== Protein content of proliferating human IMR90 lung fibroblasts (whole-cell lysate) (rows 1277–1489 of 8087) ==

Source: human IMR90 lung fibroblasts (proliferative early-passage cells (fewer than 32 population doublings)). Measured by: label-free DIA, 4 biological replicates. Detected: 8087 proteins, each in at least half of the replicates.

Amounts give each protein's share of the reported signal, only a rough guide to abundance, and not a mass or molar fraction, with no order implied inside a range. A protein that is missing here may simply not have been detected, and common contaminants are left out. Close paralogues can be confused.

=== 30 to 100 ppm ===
Costars family protein ABRACL (ABRACL); 3-ketoacyl-CoA thiolase, mitochondrial (ACAA2); Aconitate hydratase, mitochondrial (ACO2); Adenylosuccinate lyase (ADSL); Adenylosuccinate synthetase isozyme 2 (ADSS2); Apoptosis-inducing factor 1, mitochondrial (AIFM1); AMP deaminase 2 (AMPD2); Annexin A4 (ANXA4); AP-1 complex subunit beta-1 (AP1B1); AP-1 complex subunit mu-1 (AP1M1); Acylamino-acid-releasing enzyme (APEH); Adenine phosphoribosyltransferase (APRT); Rho guanine nucleotide exchange factor 2 (ARHGEF2); Actin-related protein 2/3 complex subunit 5-like protein (ARPC5L); Tether containing UBX domain for GLUT4 (ASPSCR1); ATP synthase F(0) complex subunit g, mitochondrial (ATP5MG); V-type proton ATPase subunit d 1 (ATP6V0D1); V-type proton ATPase subunit H (ATP6V1H); Ataxin-2-like protein (ATXN2L); Tyrosine-protein kinase receptor UFO (AXL); BAG family molecular chaperone regulator 2 (BAG2).
Brain acid soluble protein 1 (BASP1); BolA-like protein 2 (BOLA2); Golgi-resident adenosine 3',5'-bisphosphate 3'-phosphatase (BPNT2); Multifunctional protein CAD (CAD); Calcium-regulated heat-stable protein 1 (CARHSP1); Calpastatin (CAST); Coiled-coil domain-containing protein 124 (CCDC124); Coiled-coil domain-containing protein 86 (CCDC86); CD2-associated protein (CD2AP); CD9 antigen (CD9); Ceramide synthase 2 (CERS2); Chromodomain-helicase-DNA-binding protein 4 (CHD4); Charged multivesicular body protein 2a (CHMP2A); Putative lipid scramblase CLPTM1 (CLPTM1); CCR4-NOT transcription complex subunit 1 (CNOT1); COP9 signalosome complex subunit 4 (COPS4); Coatomer subunit zeta-1 (COPZ1); Casein kinase II subunit alpha (CSNK2A1); Casein kinase II subunit beta (CSNK2B); Disabled homolog 2 (DAB2); Dynactin subunit 3 (DCTN3).
ATP-dependent RNA helicase DDX19A (DDX19A); ATP-dependent RNA helicase DDX39A (DDX39A); DnaJ homolog subfamily B member 1 (DNAJB1); DnaJ homolog subfamily C member 8 (DNAJC8); Dynamin-1-like protein (DNM1L); Dipeptidyl peptidase 3 (DPP3); Developmentally-regulated GTP-binding protein 1 (DRG1); Cytoplasmic dynein 1 light intermediate chain 1 (DYNC1LI1); Endothelin-converting enzyme 1 (ECE1); EGF-like repeat and discoidin I-like domain-containing protein 3 (EDIL3); Eukaryotic translation elongation factor 1 epsilon-1 (EEF1E1); Eukaryotic translation initiation factor 1b (EIF1B/EIF1); Endoglin (ENG); Phenylalanine--tRNA ligase alpha subunit (FARSA); Ketosamine-3-kinase (FN3KRP); Elongation factor G, mitochondrial (GFM1); Glycolipid transfer protein (GLTP); Glucosamine-6-phosphate deaminase 1 (GNPDA1); GPI-anchor transamidase component GPAA1 (GPAA1); COP9 signalosome complex subunit 1 (GPS1); Glyoxylate reductase/hydroxypyruvate reductase (GRHPR).
G-rich sequence factor 1 (GRSF1); 40S ribosomal protein S15a (H3BN98); Very-long-chain (3R)-3-hydroxyacyl-CoA dehydratase 2 (HACD2); Hepatocyte growth factor-regulated tyrosine kinase substrate (HGS); Hypoxanthine-guanine phosphoribosyltransferase (HPRT1); Isoleucine--tRNA ligase, mitochondrial (IARS2); Intercellular adhesion molecule 1 (ICAM1); Isocitrate dehydrogenase [NAD] subunit beta, mitochondrial (IDH3B); Isopentenyl-diphosphate Delta-isomerase 1 (IDI1); Insulin-like growth factor 2 mRNA-binding protein 2 (IGF2BP2); Inverted formin-2 (INF2); Integrin beta-3 (ITGB3); BTB/POZ domain-containing adapter for CUL3-mediated RhoA degradation protein 3 (KCTD10); ER lumen protein-retaining receptor 1 (KDELR1); Kinesin light chain 1 (KLC1); Kinetochore-associated protein 1 (KNTC1); Lysyl oxidase homolog 2 (LOXL2); Prolow-density lipoprotein receptor-related protein 1 (LRP1); Mitotic spindle assembly checkpoint protein MAD1 (MAD1L1); Melanoma-associated antigen D2 (MAGED2); Protein mago nashi homolog (MAGOH).
Protein mago nashi homolog 2 (MAGOHB/MAGOH); Dual specificity mitogen-activated protein kinase kinase 1 (MAP2K1); DNA replication licensing factor MCM2 (MCM2); Methionine aminopeptidase 2 (METAP2); Microfibril-associated glycoprotein 3 (MFAP3); Mannosyl-oligosaccharide glucosidase (MOGS); Metastasis-associated protein MTA2 (MTA2); Unconventional myosin-Ib (MYO1B); N-alpha-acetyltransferase 35, NatC auxiliary subunit (NAA35); Nicotinamide phosphoribosyltransferase (NAMPT); Alpha-soluble NSF attachment protein (NAPA); Nck-associated protein 1 (NCKAP1); NADH dehydrogenase [ubiquinone] 1 alpha subcomplex subunit 12 (NDUFA12); Nucleoside diphosphate kinase, mitochondrial (NME4); BOS complex subunit NOMO1 (NOMO1); Nucleolar protein 58 (NOP58); NPC intracellular cholesterol transporter 2 (NPC2); Nardilysin (NRDC); RNA cytosine C(5)-methyltransferase NSUN2 (NSUN2); Cytosolic purine 5'-nucleotidase (NT5C2); Nucleobindin-2 (NUCB2).
Protein numb homolog (NUMB); Nuclear pore complex protein Nup153 (NUP153); Nucleoporin 160 (NUP160); Nuclear pore complex protein Nup214 (NUP214); Nuclear pore complex protein Nup98-Nup96 (NUP98); Protein kinase C and casein kinase substrate in neurons protein 2 (PACSIN2); Lymphokine-activated killer T-cell-originated protein kinase (PBK); Ethanolamine-phosphate cytidylyltransferase (PCYT2); 28 kDa heat- and acid-stable phosphoprotein (PDAP1); Pyruvate dehydrogenase E1 component subunit beta, mitochondrial (PDHB); Pescadillo homolog (PES1); Phosphoribosylformylglycinamidine synthase (PFAS); Prefoldin subunit 2 (PFDN2); ATP-dependent 6-phosphofructokinase, liver type (PFKL); Membrane-associated progesterone receptor component 2 (PGRMC2); Presequence protease, mitochondrial (PITRM1); Proteolipid protein 2 (PLP2); GDP-fucose protein O-fucosyltransferase 2 (POFUT2); NADPH--cytochrome P450 reductase (POR); Peptidyl-prolyl cis-trans isomerase C (PPIC); Protein phosphatase 1 regulatory subunit 7 (PPP1R7).
Serine/threonine-protein phosphatase 2A 56 kDa regulatory subunit epsilon isoform (PPP2R5E); PRA1 family protein 2 (PRAF2); cAMP-dependent protein kinase catalytic subunit alpha (PRKACA); cAMP-dependent protein kinase type II-alpha regulatory subunit (PRKAR2A); Protein PRRC2C (PRRC2C); PC4 and SFRS1-interacting protein (PSIP1); 26S proteasome non-ATPase regulatory subunit 5 (PSMD5); 26S proteasome non-ATPase regulatory subunit 9 (PSMD9); Focal adhesion kinase 1 (PTK2); Tyrosine-protein phosphatase non-receptor type 1 (PTPN1); Rab3 GTPase-activating protein non-catalytic subunit (RAB3GAP2); Ras-related C3 botulinum toxin substrate 2 (RAC2); E3 SUMO-protein ligase RanBP2 (RANBP2); RAP1B, member of RAS oncogene family (RAP1B); Rap1 GTPase-GDP dissociation stimulator 1 (RAP1GDS1); Ras-related protein Rap-2c (RAP2C); RNA-binding protein 4B (RBM4B); RNA-binding motif, single-stranded-interacting protein 3 (RBMS3); Protein RER1 (RER1); Regulator of MON1-CCZ1 complex (RMC1); E3 ubiquitin-protein ligase BRE1A (RNF20).
E3 ubiquitin-protein ligase RNF213 (RNF213); Aminopeptidase B (RNPEP); RNA-binding protein RO60 (RO60); Ribosomal protein uL24-like (RPL26L1); Ribonucleoside-diphosphate reductase large subunit (RRM1); Ribosome biogenesis regulatory protein homolog (RRS1); RNA polymerase-associated protein RTF1 homolog (RTF1); Leukocyte elastase inhibitor (SERPINB1); Splicing factor 1 (SF1); SHC-transforming protein 1 (SHC1); Sodium-coupled neutral amino acid symporter 1 (SLC38A1); U2 small nuclear ribonucleoprotein A' (SNRPA1); Sterol O-acyltransferase 1 (SOAT1); SPARC (SPARC); Sorcin (SRI); Signal recognition particle subunit SRP68 (SRP68); Signal recognition particle subunit SRP72 (SRP72); SRSF protein kinase 1 (SRPK1); Serrate RNA effector molecule homolog (SRRT); Serine/arginine-rich splicing factor 5 (SRSF5); Stomatin-like protein 2, mitochondrial (STOML2).
Dolichyl-diphosphooligosaccharide--protein glycosyltransferase subunit STT3B (STT3B); Syntaxin-4 (STX4); Syntaxin-8 (STX8); SURP and G-patch domain-containing protein 2 (SUGP2); Small ubiquitin-related modifier 1 (SUMO1); SUN domain-containing protein 1 (SUN1); Transcription elongation factor SPT6 (SUPT6H); Switch-associated protein 70 (SWAP70); Synapse-associated protein 1 (SYAP1); Transcription initiation factor TFIID subunit 3 (TAF3); Tectonic-2 (TCTN2); Testin (TES); Tuftelin-interacting protein 11 (TFIP11); Nucleolysin TIAR (TIAL1); Tight junction protein 2 (TJP2); Talin-2 (TLN2); Transmembrane 9 superfamily member 2 (TM9SF2); Calcium load-activated calcium channel (TMCO1); Transmembrane emp24 domain-containing protein 4 (TMED4); Transmembrane protein 214 (TMEM214); Transmembrane protein 33 (TMEM33).
Thioredoxin-related transmembrane protein 1 (TMX1); 182 kDa tankyrase-1-binding protein (TNKS1BP1); Thyrotropin-releasing hormone-degrading ectoenzyme (TRHDE); Alpha-taxilin (TXLNA); Thioredoxin domain-containing protein 9 (TXNDC9); SUMO-activating enzyme subunit 2 (UBA2); Ubiquitin domain-containing protein UBFD1 (UBFD1); Ubiquilin-4 (UBQLN4); UDP-glucose:glycoprotein glucosyltransferase 1 (UGGT1); Cytochrome b-c1 complex subunit 1, mitochondrial (UQCRC1); Cytochrome b-c1 complex subunit 2, mitochondrial (UQCRC2); Cytochrome b-c1 complex subunit Rieske, mitochondrial (UQCRFS1); Uroporphyrinogen decarboxylase (UROD); Small subunit processome component 20 homolog (UTP20); Vacuolar protein sorting-associated protein 11 homolog (VPS11); Vacuolar protein sorting-associated protein 26A (VPS26A); Vacuolar protein sorting-associated protein 33B (VPS33B); Vacuolar protein sorting-associated protein VTA1 homolog (VTA1); Actin-binding protein WASF2 (WASF2); Exportin-5 (XPO5); Zinc finger and BTB domain-containing protein 38 (ZBTB38).
CAAX prenyl protease 1 homolog (ZMPSTE24); BUB3-interacting and GLEBS motif-containing protein ZNF207 (ZNF207); Zinc finger and SCAN domain-containing protein 18 (ZSCAN18).